# Tc00.1047053510101.30 60S ribosomal protein L28, putative in Trypanosoma cruzi

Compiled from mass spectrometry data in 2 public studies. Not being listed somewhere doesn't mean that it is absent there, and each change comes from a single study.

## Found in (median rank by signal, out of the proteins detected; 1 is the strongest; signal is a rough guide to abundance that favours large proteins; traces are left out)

- cultured cells — rank 80 of 1900 (1 study)
- cultured cells — rank 130 of 1900 (1 study)
- amastigotes — rank 210 of 4700 (1 study)
- trypomastigotes — rank 590 of 3400 (1 study)
- epimastigotes — rank 3100 of 7500 (1 study)

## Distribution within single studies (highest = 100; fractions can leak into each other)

- amastigotes 100, trypomastigotes 53, epimastigotes 5

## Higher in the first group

- amastigote vs epimastigote stage — Trypanosoma cruzi CL Brener parasites — 21-fold (n=8)